**FAM216A – Protein FAM216A in Homo sapiens**

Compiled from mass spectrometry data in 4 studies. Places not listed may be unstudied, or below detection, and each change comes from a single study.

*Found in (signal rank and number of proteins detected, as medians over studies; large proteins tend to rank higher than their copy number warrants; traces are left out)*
BLM cells | rank 1900 of 7700 (1 study)
SK-MEL-147 cells | rank 3400 of 8000 (1 study)
SK-MEL-2 cells | rank 4800 of 8000 (1 study)

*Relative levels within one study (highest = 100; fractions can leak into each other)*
BLM cells 100, SK-MEL-147 cells 39, SK-MEL-2 cells 18

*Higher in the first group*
human LNCaP prostate cancer cells vs human RWPE-1 benign prostate epithelial cells | LNCaP prostate cancer cells vs benign RWPE-1 cells, both in MEM | quantified only in LNCaP (n=3)
human SK-MEL-2 melanoma cells | CDS2 knockout vs control sgRNA | 1.9-fold (n=4)

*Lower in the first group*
human LNCaP cells grown in charcoal-stripped serum medium | 10 nM R1881 vs ethanol vehicle | 2.1-fold (n=3)
human MD55A3 melanoma cells | IFNγ (250 U/ml, 48 h) vs untreated | quantified only in Untreated (n=2)

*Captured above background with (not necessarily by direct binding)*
streptavidin pull-downs of biotinylated proteins from human RKO cells expressing TurboID-TRIM52 vs streptavidin pull-downs of biotinylated proteins from human RKO cells expressing TurboID-EGFP | TurboID-TRIM52 pull-down vs TurboID-EGFP pull-down, both with epoxomicin | quantified only in TRIM52 epoxomicin (n=3)